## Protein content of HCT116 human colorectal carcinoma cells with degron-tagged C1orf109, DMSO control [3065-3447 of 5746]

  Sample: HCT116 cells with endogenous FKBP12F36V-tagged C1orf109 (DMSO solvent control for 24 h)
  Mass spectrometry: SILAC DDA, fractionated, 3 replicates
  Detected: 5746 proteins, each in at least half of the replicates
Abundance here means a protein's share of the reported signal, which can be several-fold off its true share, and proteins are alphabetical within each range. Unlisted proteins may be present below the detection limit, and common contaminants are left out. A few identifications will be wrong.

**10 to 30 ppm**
gene_name,name
AAMP,Angio-associated migratory cell protein
AASDHPPT,L-aminoadipate-semialdehyde dehydrogenase-phosphopantetheinyl transferase
ABCB7,"Iron-sulfur clusters transporter ABCB7, mitochondrial"
ABT1,Activator of basal transcription 1
ADAM17,Disintegrin and metalloproteinase domain-containing protein 17
ADGRE5,Adhesion G protein-coupled receptor E5
AIFM2,Ferroptosis suppressor protein 1
ALDH16A1,Aldehyde dehydrogenase family 16 member A1
AMFR,E3 ubiquitin-protein ligase AMFR
ANAPC7,Anaphase-promoting complex subunit 7
ANKFY1,Rabankyrin-5
ANKRD17,Ankyrin repeat domain-containing protein 17
ANKZF1,tRNA endonuclease ANKZF1
AP2S1,AP-2 complex subunit sigma
APIP,Methylthioribulose-1-phosphate dehydratase
APOOL,MICOS complex subunit MIC27
APPL1,DCC-interacting protein 13-alpha
ARFGAP3,ADP-ribosylation factor GTPase-activating protein 3
ARHGEF12,Rho guanine nucleotide exchange factor 12
ARK2N,Protein ARK2N
ARL6IP4,ADP-ribosylation factor-like protein 6-interacting protein 4
ARL8A,ADP-ribosylation factor-like protein 8A
ARMC1,Armadillo repeat-containing protein 1
ARMC6,Armadillo repeat-containing protein 6
ASF1A,Histone chaperone ASF1A
ASH2L,Set1/Ash2 histone methyltransferase complex subunit ASH2
ASRGL1,Isoaspartyl peptidase/L-asparaginase
ATE1,Arginyl-tRNA--protein transferase 1
ATG5,Autophagy protein 5
ATP1A3,Sodium/potassium-transporting ATPase subunit alpha-3
ATP2C1,Calcium-transporting ATPase type 2C member 1
ATP6V1D,V-type proton ATPase subunit D
ATP6V1H,V-type proton ATPase subunit H
B3GAT3,Galactosylgalactosylxylosylprotein 3-beta-glucuronosyltransferase 3
BAZ2A,Bromodomain adjacent to zinc finger domain protein 2A
BCKDK,Branched-chain alpha-ketoacid dehydrogenase kinase
BCL10,B-cell lymphoma/leukemia 10
BET1,BET1 homolog
BLM,RecQ-like DNA helicase BLM
BOD1L1,Biorientation of chromosomes in cell division protein 1-like 1
BROX,BRO1 domain-containing protein BROX
BUD31,Protein BUD31 homolog
C11orf68,UPF0696 protein C11orf68
C2orf69,Mitochondrial protein C2orf69
CAMK2G,calcium/calmodulin-dependent protein kinase
CAMSAP3,Calmodulin-regulated spectrin-associated protein 3
CARD19,Caspase recruitment domain-containing protein 19
CARS,
CASP6,Caspase-6
CCDC25,Coiled-coil domain-containing protein 25
CCDC9,Coiled-coil domain-containing protein 9
CCNK,Cyclin-K
CD99,CD99 antigen
CDC27,Cell division cycle protein 27 homolog
CDC37L1,Hsp90 co-chaperone Cdc37-like 1
CDC42BPG,Serine/threonine-protein kinase MRCK gamma
CDC42EP4,Cdc42 effector protein 4
CDK2,Cyclin-dependent kinase 2
CDK7,Cyclin-dependent kinase 7
CDS2,Phosphatidate cytidylyltransferase 2
CETN2,Centrin-2
CFAP298,Cilia- and flagella-associated protein 298
CHD1L,Chromodomain-helicase-DNA-binding protein 1-like
CHD2,Chromodomain-helicase-DNA-binding protein 2
CHMP2B,Charged multivesicular body protein 2b
CHUK,Inhibitor of nuclear factor kappa-B kinase subunit alpha
CIBAR2,CBY1-interacting BAR domain-containing protein 2
CLN5,Bis(monoacylglycero)phosphate synthase CLN5
CNOT7,CCR4-NOT transcription complex subunit 7
COG4,Conserved oligomeric Golgi complex subunit 4
COG6,Conserved oligomeric Golgi complex subunit 6
COQ5,"2-methoxy-6-polyprenyl-1,4-benzoquinol methylase, mitochondrial"
COQ6,"Ubiquinone biosynthesis monooxygenase COQ6, mitochondrial"
COQ8A,"Atypical kinase COQ8A, mitochondrial"
COX15,Heme A synthase COX15
CPSF4,Cleavage and polyadenylation specificity factor subunit 4
CREB1,Cyclic AMP-responsive element-binding protein 1
CRTAP,Cartilage-associated protein
CRYZL1,Quinone oxidoreductase-like protein 1
CTU2,Cytoplasmic tRNA 2-thiolation protein 2
CWC15,Spliceosome-associated protein CWC15 homolog
CXADR,Coxsackievirus and adenovirus receptor
DBR1,Lariat debranching enzyme
DCK,Deoxycytidine kinase
DDX50,ATP-dependent RNA helicase DDX50
DHPS,Deoxyhypusine synthase
DHRS4,Dehydrogenase/reductase SDR family member 4
DHTKD1,2-oxoadipate dehydrogenase complex component E1
DLG3,Disks large homolog 3
DOHH,Deoxyhypusine hydroxylase
DPY19L1,Protein C-mannosyl-transferase DPY19L1
ECE1,Endothelin-converting enzyme 1
EHHADH,Peroxisomal bifunctional enzyme
EIF2B4,Translation initiation factor eIF2B subunit delta
EIF2D,Eukaryotic translation initiation factor 2D
ELMO3,Engulfment and cell motility protein 3
EMC7,Endoplasmic reticulum membrane protein complex subunit 7
ENDOG,"Endonuclease G, mitochondrial"
ENO3,Beta-enolase
EPN2,Epsin-2
EREG,Proepiregulin
ERGIC3,Endoplasmic reticulum-Golgi intermediate compartment protein 3
EXOC1,Exocyst complex component 1
EXOC2,Exocyst complex component 2
EXOC3,Exocyst complex component 3
EXOC8,Exocyst complex component 8
EXOSC1,Exosome complex component CSL4
FBXL18,F-box/LRR-repeat protein 18
FERMT1,Fermitin family homolog 1
FHIT,Bis(5'-adenosyl)-triphosphatase
FHOD1,FH1/FH2 domain-containing protein 1
FKBP10,Peptidyl-prolyl cis-trans isomerase FKBP10
FNTA,Protein farnesyltransferase/geranylgeranyltransferase type-1 subunit alpha
FRYL,Protein furry homolog-like
FYCO1,FYVE and coiled-coil domain-containing protein 1
FZD6,Frizzled-6
GALNT2,Polypeptide N-acetylgalactosaminyltransferase 2
GALNT7,N-acetylgalactosaminyltransferase 7
GATC,"Glutamyl-tRNA(Gln) amidotransferase subunit C, mitochondrial"
GCAT,"2-amino-3-ketobutyrate coenzyme A ligase, mitochondrial"
GCC1,GRIP and coiled-coil domain-containing protein 1
GID8,Glucose-induced degradation protein 8 homolog
GLIPR2,Golgi-associated plant pathogenesis-related protein 1
GLTP,Glycolipid transfer protein
GMPPA,Mannose-1-phosphate guanylyltransferase regulatory subunit alpha
GPAT3,Glycerol-3-phosphate acyltransferase 3
GSK3B,Glycogen synthase kinase-3 beta
GSTT2B/GSTT2,Glutathione S-transferase theta-2B
HDAC4,Histone deacetylase 4
HELLS,Lymphoid-specific helicase
HEXA,Beta-hexosaminidase subunit alpha
HIF1AN,Hypoxia-inducible factor 1-alpha inhibitor
HMGN5,High mobility group nucleosome-binding domain-containing protein 5
HSBP1,Heat shock factor-binding protein 1
HSPA13,Heat shock 70 kDa protein 13
HSPBP1,Hsp70-binding protein 1
IER3IP1,Immediate early response 3-interacting protein 1
IKBKG,NF-kappa-B essential modulator
IMP3,U3 small nucleolar ribonucleoprotein protein IMP3
INTS13,Integrator complex subunit 13
INTS3,Integrator complex subunit 3
INTS6,Integrator complex subunit 6
IPO11,Importin-11
IRF2BP2,Interferon regulatory factor 2-binding protein 2
ISCU,Iron-sulfur cluster assembly enzyme ISCU
ITCH,E3 ubiquitin-protein ligase Itchy homolog
ITGA5,Integrin alpha-5
IWS1,Protein IWS1 homolog
JMJD6,Bifunctional arginine demethylase and lysyl-hydroxylase JMJD6
KIF13B,Kinesin-like protein KIF13B
KIF1C,Kinesin-like protein KIF1C
KIF3A,Kinesin-like protein KIF3A
KIFBP,KIF-binding protein
L1CAM,Neural cell adhesion molecule L1
LAMB3,Laminin subunit beta-3
LAMC1,Laminin subunit gamma-1
LDLR,Low-density lipoprotein receptor
LIMD1,LIM domain-containing protein 1
LIMS1,LIM and senescent cell antigen-like-containing domain protein 1
LNPK,Endoplasmic reticulum junction formation protein lunapark
LRRC7,Leucine-rich repeat-containing protein 7
LRRC8E,Volume-regulated anion channel subunit LRRC8E
LRWD1,Leucine-rich repeat and WD repeat-containing protein 1
LTV1,Protein LTV1 homolog
LZIC,Protein LZIC
MALT1,Mucosa-associated lymphoid tissue lymphoma translocation protein 1
MAN1A2,"Mannosyl-oligosaccharide 1,2-alpha-mannosidase IB"
MAN2A1,Alpha-mannosidase 2
MAN2C1,Alpha-mannosidase 2C1
MAPK14,Mitogen-activated protein kinase 14
MARCHF5,E3 ubiquitin-protein ligase MARCHF5
MBD2,Methyl-CpG-binding domain protein 2
MBNL2,Muscleblind-like protein 2
MED12,Mediator of RNA polymerase II transcription subunit 12
MED15,Mediator of RNA polymerase II transcription subunit 15
MED20,Mediator of RNA polymerase II transcription subunit 20
MED22,Mediator of RNA polymerase II transcription subunit 22
MED24,Mediator of RNA polymerase II transcription subunit 24
MED4,Mediator of RNA polymerase II transcription subunit 4
MINPP1,Multiple inositol polyphosphate phosphatase 1
MMGT1,ER membrane protein complex subunit 5
MMTAG2,Multiple myeloma tumor-associated protein 2
MNAT1,CDK-activating kinase assembly factor MAT1
MORF4L1,Mortality factor 4-like protein 1
MRFAP1,MORF4 family-associated protein 1
MRPL22,Large ribosomal subunit protein uL22m
MRPL32,Large ribosomal subunit protein bL32m
MRPL34,Large ribosomal subunit protein bL34m
MRPS10,Small ribosomal subunit protein uS10m
MRPS11,Small ribosomal subunit protein uS11m
MRPS18C,Small ribosomal subunit protein bS18m
MRTFB,Myocardin-related transcription factor B
MST1R,Macrophage-stimulating protein receptor
MTNAP1,Mitochondrial nucleoid-associated protein 1
MVK,Mevalonate kinase
MYLK,"Myosin light chain kinase, smooth muscle"
MYO5A,Unconventional myosin-Va
NCAPD2,Condensin complex subunit 1
NCAPH,Condensin complex subunit 2
NCK1,SH2/SH3 adapter protein NCK1
NDUFAF1,"Complex I intermediate-associated protein 30, mitochondrial"
NDUFB8,"NADH dehydrogenase [ubiquinone] 1 beta subcomplex subunit 8, mitochondrial"
NECTIN2,Nectin-2
NEK9,Serine/threonine-protein kinase Nek9
NEPRO,Nucleolus and neural progenitor protein
NFAT5,Nuclear factor of activated T-cells 5
NOL3,Nucleolar protein 3
NR2C2AP,Nuclear receptor 2C2-associated protein
NRBP1,Nuclear receptor-binding protein
NUDCD2,NudC domain-containing protein 2
NUDCD3,NudC domain-containing protein 3
NUDT2,Bis(5'-nucleosyl)-tetraphosphatase [asymmetrical]
NUDT9,"ADP-ribose pyrophosphatase, mitochondrial"
NUMB,Protein numb homolog
NUP188,Nucleoporin NUP188
ORC4,Origin recognition complex subunit 4
PAK1,Serine/threonine-protein kinase PAK 1
PAK1IP1,p21-activated protein kinase-interacting protein 1
PALD1,Paladin
PALM,Paralemmin-1
PARD3,Partitioning defective 3 homolog
PARS2,"Probable proline--tRNA ligase, mitochondrial"
PCCA,"Propionyl-CoA carboxylase alpha chain, mitochondrial"
PCID2,PCI domain-containing protein 2
PDF,"Peptide deformylase, mitochondrial"
PDZD8,PDZ domain-containing protein 8
PEA15,Astrocytic phosphoprotein PEA-15
PEX19,Peroxisomal biogenesis factor 19
PFKFB3,"6-phosphofructo-2-kinase/fructose-2,6-bisphosphatase 3"
PGK2,Phosphoglycerate kinase 2
PHRF1,PHD and RING finger domain-containing protein 1
PIGS,GPI-anchor transamidase component PIGS
PIN4,Peptidyl-prolyl cis-trans isomerase NIMA-interacting 4
PLCG2,"1-phosphatidylinositol 4,5-bisphosphate phosphodiesterase gamma-2"
PLXNA1,Plexin-A1
PM20D2,Xaa-Arg dipeptidase
PMVK,Phosphomevalonate kinase
PNKP,Bifunctional polynucleotide phosphatase/kinase
POFUT1,GDP-fucose protein O-fucosyltransferase 1
POLB,DNA polymerase beta
POLR1F,DNA-directed RNA polymerase I subunit RPA43
POLR3A,DNA-directed RNA polymerase III subunit RPC1
PPHLN1,Periphilin 1
PPIC,Peptidyl-prolyl cis-trans isomerase C
PPP4C,Serine/threonine-protein phosphatase 4 catalytic subunit
PPP6R1,Serine/threonine-protein phosphatase 6 regulatory subunit 1
PRC1,Protein regulator of cytokinesis 1
PREB,Guanine nucleotide-exchange factor SEC12
PRIM2,DNA primase large subunit
PRNP,Major prion protein
PRORP,Mitochondrial ribonuclease P catalytic subunit
PRPSAP1,Phosphoribosyl pyrophosphate synthase-associated protein 1
PSTPIP2,Proline-serine-threonine phosphatase-interacting protein 2
PTPRF,Receptor-type tyrosine-protein phosphatase F
PTRHD1,Putative peptidyl-tRNA hydrolase PTRHD1
PUDP,Pseudouridine-5'-phosphatase
RAB23,Ras-related protein Rab-23
RAB3D,Ras-related protein Rab-3D
RABGAP1,Rab GTPase-activating protein 1
RBBP5,Retinoblastoma-binding protein 5
RBIS,Ribosomal biogenesis factor
RBM33,RNA-binding protein 33
RBP7,Retinoid-binding protein 7
REEP4,Receptor expression-enhancing protein 4
REXO4,RNA exonuclease 4
RIF1,Telomere-associated protein RIF1
RIOK1,Serine/threonine-protein kinase RIO1
RIOX2,Ribosomal oxygenase 2
RNASET2,Ribonuclease T2
RNGTT,mRNA-capping enzyme
RPIA,Ribose-5-phosphate isomerase
RPP25L,Ribonuclease P protein subunit p25-like protein
RPS19BP1,Active regulator of SIRT1
RPS6KA3,Ribosomal protein S6 kinase alpha-3
RPUSD3,Mitochondrial mRNA pseudouridine synthase RPUSD3
RRP36,Ribosomal RNA processing protein 36 homolog
RTCA,RNA 3'-terminal phosphate cyclase
RTF1,RNA polymerase-associated protein RTF1 homolog
RTF2,Replication termination factor 2
RTN1,Reticulon-1
SAP130,Histone deacetylase complex subunit SAP130
SCAF4,SR-related and CTD-associated factor 4
SCAMP2,Secretory carrier-associated membrane protein 2
SCD5,Stearoyl-CoA desaturase 5
SDC1,Syndecan-1
SDE2,Splicing regulator SDE2
SEC63,Translocation protein SEC63 homolog
SERPINE2,Glia-derived nexin
SEZ6L2,Seizure 6-like protein 2
SFXN4,Sideroflexin-4
SHC1,SHC-transforming protein 1
SHPK,Sedoheptulokinase
SIPA1,Signal-induced proliferation-associated protein 1
SLC25A19,Mitochondrial thiamine pyrophosphate carrier
SLC25A25,Mitochondrial adenyl nucleotide antiporter SLC25A25
SLC27A4,Long-chain fatty acid transport protein 4
SLC29A1,Equilibrative nucleoside transporter 1
SLC38A1,Sodium-coupled neutral amino acid symporter 1
SLC38A10,Solute carrier family 38 member 10
SMAD3,Mothers against decapentaplegic homolog 3
SMIM20,Small integral membrane protein 20
SMN1,Survival motor neuron protein
SMYD3,Histone-lysine N-methyltransferase SMYD3
SNTB1,Beta-1-syntrophin
SNX4,Sorting nexin-4
SOAT1,Sterol O-acyltransferase 1
SPEN,Msx2-interacting protein
SPIN1,Spindlin-1
SPTLC2,Serine palmitoyltransferase 2
SRA1,Steroid receptor RNA activator 1
SRC,Proto-oncogene tyrosine-protein kinase Src
SSH3,Protein phosphatase Slingshot homolog 3
STAG2,Cohesin subunit SA-2
STK26,Serine/threonine-protein kinase 26
STOM,Stomatin
STX4,Syntaxin-4
STXBP3,Syntaxin-binding protein 3
SUPT4H1,Transcription elongation factor SPT4
SZRD1,SUZ RNA-binding domain-containing
TAOK1,Serine/threonine-protein kinase TAO1
TATDN1,Deoxyribonuclease TATDN1
TAX1BP3,Tax1-binding protein 3
TBC1D10A,TBC1 domain family member 10A
TBC1D10B,TBC1 domain family member 10B
TBC1D24,TBC1 domain family member 24
TBK1,Serine/threonine-protein kinase TBK1
TCF7L2,Transcription factor 7-like 2
TFCP2,Alpha-globin transcription factor CP2
TGOLN2,Trans-Golgi network integral membrane protein 2
THADA,tRNA (32-2'-O)-methyltransferase regulator THADA
THUMPD3,tRNA (guanine(6)-N(2))-methyltransferase THUMP3
TIMM21,Mitochondrial import inner membrane translocase subunit Tim21
TM9SF3,Transmembrane 9 superfamily member 3
TMEM11,"Transmembrane protein 11, mitochondrial"
TNPO2,Transportin-2
TOLLIP,Toll-interacting protein
TOP2B,DNA topoisomerase 2-beta
TOR1B,Torsin-1B
TRIM2,Tripartite motif-containing protein 2
TRIM32,E3 ubiquitin-protein ligase TRIM32
TRIP13,Pachytene checkpoint protein 2 homolog
TRMT6,tRNA (adenine(58)-N(1))-methyltransferase non-catalytic subunit TRM6
TSEN34,tRNA-splicing endonuclease subunit Sen34
UBE2E1,Ubiquitin-conjugating enzyme E2 E1
UBE2G2,Ubiquitin-conjugating enzyme E2 G2
UBE2R2,Ubiquitin-conjugating enzyme E2 R2
UBE2S,Ubiquitin-conjugating enzyme E2 S
UBQLN2,Ubiquilin-2
UBR1,E3 ubiquitin-protein ligase UBR1
UQCC2,Ubiquinol-cytochrome c reductase complex assembly factor 2
URB2,Unhealthy ribosome biogenesis protein 2 homolog
URI1,Unconventional prefoldin RPB5 interactor 1
USP36,Ubiquitin carboxyl-terminal hydrolase 36
UTP11,Probable U3 small nucleolar RNA-associated protein 11
UTP23,rRNA-processing protein UTP23 homolog
VARS2,"Valine--tRNA ligase, mitochondrial"
VAV2,Guanine nucleotide exchange factor VAV2
VIRMA,Protein virilizer homolog
VMA12,Vacuolar ATPase assembly protein VMA12
VMA21,Vacuolar ATPase assembly integral membrane protein VMA21
VPS25,Vacuolar protein-sorting-associated protein 25
VPS33A,Vacuolar protein sorting-associated protein 33A
VPS37B,Vacuolar protein sorting-associated protein 37B
WASHC2A/WASHC2C,WASH complex subunit 2A
WASHC5,WASH complex subunit 5
WBP4,WW domain-binding protein 4
WDR11,WD repeat-containing protein 11
WDR26,WD repeat-containing protein 26
WDR70,WD repeat-containing protein 70
WDR89,WD repeat-containing protein 89
XPOT,Exportin-T
XRN1,5'-3' exoribonuclease 1
YIPF5,Protein YIPF5
YTHDF1,YTH domain-containing family protein 1
ZC2HC1A,Zinc finger C2HC domain-containing protein 1A
ZC3H13,Zinc finger CCCH domain-containing protein 13
ZC3H18,Zinc finger CCCH domain-containing protein 18
ZCCHC8,Zinc finger CCHC domain-containing protein 8
ZDHHC5,Palmitoyltransferase ZDHHC5
ZNF28/ZNF765/ZNF888/…,Zinc finger protein 28
ZNF384,Zinc finger protein 384
ZNF385A,Zinc finger protein 385A
ZNG1A/ZNG1B/ZNG1F/…,Zinc-regulated GTPase metalloprotein activator 1A